**Canis lupus FIS1 Mitochondrial fission 1 protein [E2QTL3]**

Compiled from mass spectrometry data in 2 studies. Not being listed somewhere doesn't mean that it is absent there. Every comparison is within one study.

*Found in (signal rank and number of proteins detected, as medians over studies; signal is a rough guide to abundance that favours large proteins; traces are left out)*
* endothelial colony-forming cells | rank 1300 of 7200 (1 study)

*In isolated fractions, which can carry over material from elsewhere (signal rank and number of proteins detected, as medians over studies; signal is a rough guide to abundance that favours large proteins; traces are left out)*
* cecum, mucus | rank 650 of 2700 (1 study)
* distal colon, mucus | rank 770 of 3600 (1 study)
* proximal colon, mucus | rank 750 of 3200 (1 study)
* ileum, mucus | rank 940 of 3100 (1 study)
* duodenum, mucus | rank 970 of 3300 (1 study)